**Sus scrofa XP_005655306.1 (protein dpy-30 homolog isoform X1)**

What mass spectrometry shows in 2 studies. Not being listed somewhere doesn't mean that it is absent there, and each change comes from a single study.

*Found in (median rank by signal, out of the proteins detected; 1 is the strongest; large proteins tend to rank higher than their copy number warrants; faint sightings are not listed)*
muscle satellite cells — #1100 of 2700 (1 study)
skeletal muscle — #1400 of 2100 (1 study)

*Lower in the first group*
satellite cells isolated from skeletal muscle of 3-day-old pigs and expanded in culture | differentiated vs proliferating, DMD | 1.6x (n=4)